**mes-2 (Histone-lysine N-methyltransferase mes-2), Caenorhabditis elegans**

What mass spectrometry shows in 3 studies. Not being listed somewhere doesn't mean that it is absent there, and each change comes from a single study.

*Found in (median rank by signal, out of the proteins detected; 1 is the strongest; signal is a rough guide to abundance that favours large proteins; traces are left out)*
- whole body	#3300 of 5700 (2 studies, 2700 to 3800)
- young adult	#3600 of 5400 (1 study)

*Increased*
- 1-day-old adult Caenorhabditis elegans sek-1 mutant worms | cisplatin (300 ug/ml, 6 h) vs untreated, in sek-1 mutants | 1.4× (n=4)